Rattus norvegicus Protein diaphanous homolog 1 (Diaph1)

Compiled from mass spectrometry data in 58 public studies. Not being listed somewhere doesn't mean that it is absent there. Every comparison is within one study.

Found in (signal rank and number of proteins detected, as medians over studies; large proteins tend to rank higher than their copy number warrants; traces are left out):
- spleen | #260 of 2600 (1 study)
- neurointermediate lobe of pituitary | #450 of 7400 (2 studies, 400 to 510)
- lateral septum | #410 of 3800 (1 study)
- INS-1 832/13 cells | #500 of 3200 (1 study)
- NR8383 cells | #820 of 6000 (1 study)
- blood | #450 of 1400 (1 study)
- muscle | #590 of 1400 (1 study)
- heart primordium | #1400 of 7200 (1 study)
- brain | #1000 of 3100 (4 studies, 620 to 2500)
- R28 cells | #1200 of 4200 (1 study)
- lung | #1400 of 5100 (3 studies, 140 to 1700)
- nucleus accumbens | #1500 of 5900 (2 studies, 1100 to 1900)
- INS-1E cells | #1600 of 6300 (2 studies, 860 to 2400)
- skeletal muscle | #1000 of 2600 (2 studies, 380 to 1700)
- PC12 cells | #1100 of 2900 (2 studies, 790 to 1400)
- liver | #1200 of 3400 (11 studies, middle half 900 to 1500)
- prostate | #1400 of 3900 (1 study)
- medial amygdala | #1500 of 4500 (1 study)
- kidney | #1400 of 4000 (4 studies, 420 to 2200)
- astrocytes | #1400 of 3700 (1 study)
- INS-1 cells | #1700 of 5000 (1 study)
- submandibular gland | #1600 of 4700 (1 study)
- primitive heart tube | #2000 of 7100 (1 study)
- frontal cortex | #1800 of 5800 (2 studies, 1400 to 2200)
- testis | #1300 of 3000 (4 studies, 310 to 2300)
- glomerulus | #1900 of 6200 (1 study)
- cardiomyocytes | #1700 of 4200 (2 studies, 1200 to 2100)
- spermatocytes | #1800 of 4300 (1 study)
- thymus | #1800 of 3800 (1 study)
- spermatids | #1900 of 4200 (1 study)
- Sertoli cells | #1900 of 4400 (1 study)
- bone marrow mesenchymal stromal cells | #2600 of 7300 (1 study)
- right atrium | #2300 of 5700 (1 study)
- spinal cord | #2500 of 6600 (3 studies, 1400 to 2700)
- left atrium | #2400 of 5600 (1 study)
- cortical neurons | #2200 of 4700 (1 study)
- cultured neuronal cells | #2600 of 6300 (1 study)
- left ventricle | #2600 of 5400 (1 study)
- right ventricle | #2600 of 5300 (1 study)
- heart | #2500 of 4600 (5 studies, 510 to 3100)
- medial prefrontal cortex | #2500 of 4500 (1 study)
- hippocampus | #2900 of 5600 (5 studies, 1500 to 3800)
- kidney tubules | #3000 of 5900 (1 study)

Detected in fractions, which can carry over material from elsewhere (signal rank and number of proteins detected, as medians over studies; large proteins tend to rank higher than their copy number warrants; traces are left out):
- INS-1E cells, cytoplasm | #1100 of 6800 (1 study)
- L6 myoblasts, membranes | #1400 of 6200 (1 study)
- frontal cortex, synaptosomes | #1500 of 6700 (1 study)

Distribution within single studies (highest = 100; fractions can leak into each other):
- lung 100, liver 58, spleen 56, kidney 49, down to heart 19
- lung 100, skeletal muscle 66, kidney 56, testis 50
- tumor cell spheroids 100, angiotumoroids 65, microvascular fragment spheroids 41
- fractions of INS-1E cells: cytoplasm 100, whole 31, nucleus 12, membranes 3

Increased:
- angiotumoroid (tumor cells plus microvascular fragments) vs microvascular fragment spheroid, in angiotumoroids of primary rat breast tumor cells co-cultured with adipose-derived microvascular fragments in low-attachment culture vs spheroids of rat adipose-derived microvascular fragments grown in low-attachment culture: 1.6x (n=4)

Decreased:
- 1 day of differentiation vs undifferentiated myoblasts, in membrane-enriched fraction of rat L6 myoblast cell line differentiated into myotubes: 1.4x (n=3)
- 3 days of differentiation vs undifferentiated myoblasts, in membrane-enriched fraction of rat L6 myoblast cell line differentiated into myotubes: 1.5x (n=3)
- 7-day myotubes vs undifferentiated myoblasts, in membrane-enriched fraction of rat L6 myoblast cell line differentiated into myotubes: 1.4x (n=3)

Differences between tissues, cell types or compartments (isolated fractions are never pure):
- defect callus with scaffold vs contralateral bone, diabetic rats, 21 days, in femoral bone tissue of rats: 1.3x lower (n=4)
- cytoplasm vs total lysate, in Rattus norvegicus INS-1E cells: 2.4x higher (n=3)
- membrane fraction vs total lysate, in Rattus norvegicus INS-1E cells: 11x lower (n=3)
- nucleus vs total lysate, in Rattus norvegicus INS-1E cells: 2.7x lower (n=3)
- kidney vs liver, in Rattus norvegicus: 2.4x lower (n=3)
- lung vs kidney, in Rattus norvegicus: 1.7x higher (n=4)
- skeletal muscle vs liver, both fresh frozen, in Rattus norvegicus: 1.6x higher (n=4)
- skeletal muscle vs heart, in Rattus norvegicus: 2.5x higher (n=8, technical repeats)
- testis vs liver, in Rattus norvegicus: 1.7x lower (n=3)